## YWHAH (14-3-3 protein eta), Bos taurus

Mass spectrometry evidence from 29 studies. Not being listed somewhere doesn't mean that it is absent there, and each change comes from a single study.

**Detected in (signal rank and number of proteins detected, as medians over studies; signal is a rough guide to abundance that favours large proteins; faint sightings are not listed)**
- submandibular gland | rank 120 of 3100 (1 study)
- myoblasts | rank 180 of 4800 (1 study)
- vitreous humor | rank 100 of 1200 (1 study)
- soft palate epithelial cells (Bos taurus with Foot-and-mouth disease virus) | rank 180 of 2400 (1 study)
- anterior pituitary | rank 260 of 3800 (1 study)
- cumulus cells | rank 260 of 2100 (1 study)
- arcuate nucleus | rank 430 of 4300 (1 study)
- corpus luteum | rank 290 of 1700 (1 study)
- cerebral cortex | rank 260 of 1200 (1 study)
- granulosa cells | rank 510 of 4100 (1 study)
- rumen wall | rank 220 of 560 (1 study)
- testis | rank 670 of 4400 (1 study)
- kidney | rank 930 of 5200 (1 study)
- 4-6 cell embryo | rank 620 of 1600 (1 study)
- blastocyst | rank 770 of 2200 (2 studies, 610 to 930)
- peripheral blood lymphocytes | rank 740 of 1900 (1 study)
- oocytes | rank 450 of 700 (2 studies, 320 to 580)
- endometrial epithelial cells | rank 710 of 1700 (1 study)
- embryo | rank 750 of 1700 (1 study)
- milk somatic cells | rank 730 of 1500 (1 study)
- 8-12 cell embryo | rank 790 of 1600 (1 study)
- rumen epithelium | rank 1100 of 3000 (1 study)
- MDBK cells | rank 1600 of 3100 (1 study)
- MDBK cells (Bos taurus with Caprine alphaherpesvirus 1) | rank 1600 of 3100 (1 study)

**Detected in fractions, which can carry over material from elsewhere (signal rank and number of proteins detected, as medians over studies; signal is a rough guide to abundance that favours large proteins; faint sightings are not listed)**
- lens cortex, soluble fraction | rank 79 of 710 (1 study)
- lens cortex, insoluble fraction | rank 130 of 1200 (1 study)
- vitreous humor, extracellular vesicles | rank 140 of 970 (1 study)
- uterine fluid, extracellular vesicles | rank 300 of 2100 (1 study)
- ovarian medulla, decellularized extracellular matrix | rank 310 of 2200 (1 study)
- heart, mitochondria | rank 580 of 3500 (1 study)
- rod outer segments, membranes | rank 610 of 2900 (1 study)
- oviduct, decellularized extracellular matrix | rank 560 of 2500 (1 study)

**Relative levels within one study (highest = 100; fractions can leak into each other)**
- ovarian medulla decellularized extracellular matrix 100, oviduct decellularized extracellular matrix 59, ovarian cortex decellularized extracellular matrix 58, endometrium decellularized extracellular matrix 37

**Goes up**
- TNFα/IL-6/sIL-6R cytokines vs untreated [culture medium of knee articular cartilage explants from 1-2-week-old calves]: 3.2-fold (n=3)
- dexamethasone vs untreated [culture medium of knee articular cartilage explants from 1-2-week-old calves]: 3.3-fold (n=3)

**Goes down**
- estrous cycle day 8-12 vs day 5-7 [corpus luteum of German Fleckvieh dairy cows]: 1.6-fold (n=8)

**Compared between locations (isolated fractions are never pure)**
- ovarian cortex vs ovarian medulla [Bos taurus decellularized extracellular matrix]: 1.7-fold lower (n=10)